== Drosophila melanogaster Dmel\CG5399, GH25158p [Q9VF46] ==

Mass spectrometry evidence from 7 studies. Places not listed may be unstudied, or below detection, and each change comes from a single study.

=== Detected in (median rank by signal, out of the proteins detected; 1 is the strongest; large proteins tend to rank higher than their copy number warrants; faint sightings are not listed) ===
* larva	rank 700 of 5100 (2 studies, 220 to 1200)
* prepupa	rank 990 of 6900 (1 study)
* whole body	rank 1100 of 4300 (2 studies)
* flight muscle	rank 830 of 2200 (1 study)
* testis	rank 3600 of 5700 (1 study)

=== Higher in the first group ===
* adult female Drosophila melanogaster at day 4 | Lsp2 RNAi vs lacZ RNAi control | 1.5x (n=6)
* fat body of third instar Drosophila melanogaster larvae | POLγ exonuclease-deficient mtDNA mutator vs tamas wild-type control | 15x (n=4)
* whole third instar Drosophila melanogaster larvae | POLγ exonuclease-deficient mtDNA mutator vs tamas wild-type control | 1.8x (n=4)
* whole Drosophila melanogaster flies | Acetobacter recolonization vs germ-free | 2.7x (n=3)

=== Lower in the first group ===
* dissected guts of adult male Drosophila melanogaster | P. entomophila infection (6 h) vs uninfected | 1.7x (n=5)
* dissected guts of adult male Drosophila melanogaster | P. entomophila infection (16 h) vs uninfected | 2.4x (n=5)
* dissected guts of adult female Drosophila melanogaster | P. entomophila infection (16 h) vs uninfected | 5.5x (n=5)